**Pre-mRNA-splicing factor CWC22 homolog (cwc22), Danio rerio [Q08C72]**

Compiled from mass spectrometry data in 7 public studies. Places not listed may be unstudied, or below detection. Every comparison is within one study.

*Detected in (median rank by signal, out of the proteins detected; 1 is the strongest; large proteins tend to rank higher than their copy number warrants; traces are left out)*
- endothelial cells | #870 of 2000 (1 study)
- gastrointestinal tract | #940 of 1700 (1 study)
- embryo | #2900 of 5700 (2 studies, 2300 to 3400)
- sperm | #3000 of 4700 (1 study)
- PAC2 cells | #4000 of 6400 (1 study)
- larval trunk | #4700 of 6800 (1 study)